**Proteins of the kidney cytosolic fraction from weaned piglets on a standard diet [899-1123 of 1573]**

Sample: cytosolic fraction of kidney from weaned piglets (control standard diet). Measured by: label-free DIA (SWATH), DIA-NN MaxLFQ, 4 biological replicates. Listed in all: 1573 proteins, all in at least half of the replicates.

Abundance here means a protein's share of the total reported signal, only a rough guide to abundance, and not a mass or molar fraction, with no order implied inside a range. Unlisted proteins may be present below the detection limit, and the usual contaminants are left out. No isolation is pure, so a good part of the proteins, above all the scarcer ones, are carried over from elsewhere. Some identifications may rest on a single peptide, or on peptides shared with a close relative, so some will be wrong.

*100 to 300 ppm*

| symbol | name |
| --- | --- |
| AADAT |  |
| AAK1 |  |
| ACAD10 |  |
| ADCY3 |  |
| ADI1 |  |
| ADPRS |  |
| AFM |  |
| AGL |  |
| AGRN |  |
| AIMP1 |  |
| akr |  |
| ANK3 |  |
| APEX1 |  |
| APPL2 |  |
| APRT |  |
| ARF5 |  |
| ARPC1B |  |
| ARSB |  |
| ASPDH |  |
| ASPSCR1 |  |
| ATP6V1B2 |  |
| ATP6V1G1 |  |
| BASP1 |  |
| BUB3 |  |
| BZW1 |  |
| CAPN1 |  |
| CAST |  |
| CAVIN1 |  |
| CBR1 |  |
| CBR3 |  |
| CBX3 |  |
| CCDC22 |  |
| CCS |  |
| CD2AP |  |
| CLIC6 |  |
| CLINT1 |  |
| CLUH |  |
| CNN2 |  |
| CNPY2 |  |
| COL12A1 |  |
| COPS2 |  |
| CORO1A |  |
| CORO1C |  |
| CRAT |  |
| CRYAB |  |
| CSAD |  |
| CTSH |  |
| DCTN1 |  |
| DDAH2 |  |
| DDX42 |  |
| DDX46 |  |
| DHRS4 |  |
| DNPEP |  |
| DPP4 |  |
| DSTN |  |
| DTD2 |  |
| DYNLL2 |  |
| DYNLRB1 |  |
| ECHDC3 |  |
| ECI2 |  |
| ECPAS |  |
| EHD1 |  |
| EIF2S2 |  |
| EIF3L |  |
| EIF4G2 |  |
| ELP1 |  |
| ENY2 |  |
| EPS15L1 |  |
| FABP1 |  |
| FARP1 |  |
| FCSK |  |
| FHL1 |  |
| FTH1 |  |
| FUCA1 |  |
| G3BP1 |  |
| G6PD |  |
| GAA |  |
| GCAT |  |
| GIPC2 |  |
| GLB1 |  |
| GNPDA1 |  |
| GRB2 |  |
| GSPT1 |  |
| HADHB |  |
| HAGH |  |
| HDLBP |  |
| HMGB1 |  |
| HNRNPDL |  |
| HNRNPM |  |
| HNRNPUL2 |  |
| HSPBP1 |  |
| HUWE1 |  |
| IAH1 |  |
| IDH3A |  |
| ISCA2 |  |
| ISY1 |  |
| ITIH4 |  |
| KIF16B |  |
| KNG1 |  |
| LDHD |  |
| LGALS1 |  |
| LNPEP |  |
| LOC106510200 | glutathione transferase |
| LOC110260088 | Eukaryotic translation initiation factor 3 subunit C |
| LRBA |  |
| LUM |  |
| MAPRE1 |  |
| MAPT |  |
| MAT2B |  |
| MCCC1 |  |
| METTL6 |  |
| MME |  |
| MTA2 |  |
| MTPN |  |
| NAA15 |  |
| NACA |  |
| NDRG2 |  |
| NES |  |
| NLN |  |
| NQO1 |  |
| NSUN2 |  |
| OGDH |  |
| OTUB1 |  |
| OXSR1 |  |
| PABPC1 |  |
| PABPN1 |  |
| PAFAH1B2 |  |
| PAK1 |  |
| PAK2 |  |
| PARVA |  |
| PATJ |  |
| PBDC1 |  |
| PCBD2 |  |
| PCMT1 |  |
| PEX19 |  |
| PFDN2 |  |
| PFKM |  |
| PGM5 |  |
| PGPEP1 |  |
| PKLR |  |
| PLIN4 |  |
| PPA1 |  |
| PPCS |  |
| PPP4C |  |
| PRDX4 |  |
| PREP |  |
| PRKACB |  |
| PRPS2 |  |
| PSMA3 |  |
| PSMA6 |  |
| PSMB3 |  |
| PSMD3 |  |
| PSMD4 |  |
| PSMD6 |  |
| PSMD7 |  |
| PTPN23 |  |
| PUDP |  |
| PXN |  |
| RAB10 |  |
| RAB18 |  |
| RAB4A |  |
| RAB5B |  |
| RAD23A |  |
| RAD23B |  |
| RAP1GDS1 |  |
| RARS1 |  |
| RBM34 |  |
| RBMXL1 |  |
| REN |  |
| RHEB |  |
| RO60 |  |
| RPL27A |  |
| RPL30 |  |
| RPL7A |  |
| RPLP1 |  |
| RPS11 |  |
| RPS13 |  |
| RPS17 |  |
| RPS18 |  |
| RPS5 |  |
| RRBP1 |  |
| RUFY3 |  |
| RUVBL1 |  |
| S100A1 |  |
| S100A2 |  |
| SAR1A |  |
| SCFD1 |  |
| SCIN |  |
| SCPEP1 |  |
| SDHA |  |
| SELENOO |  |
| SEPTIN11 |  |
| SEPTIN2 |  |
| SERPINA1 |  |
| SF3B3 |  |
| SGTA |  |
| SH3BGRL |  |
| SIAE |  |
| SIN3A |  |
| SIRT2 |  |
| SNRPA1 |  |
| SNRPD1 |  |
| SNRPD2 |  |
| SNX2 |  |
| SRP68 |  |
| SRSF1 |  |
| TBCD |  |
| TDP2 |  |
| THBS1 |  |
| TIMM44 |  |
| TJP1 |  |
| TNPO1 |  |
| TOM1 |  |
| TOM1L2 |  |
| TOMM70 |  |
| TPM2 |  |
| TTR |  |
| TXNDC5 |  |
| U2AF2 |  |
| UAP1L1 |  |
| UBE2M |  |
| UMOD |  |
| USP14 |  |
| XPO7 |  |
| ZNF207 |  |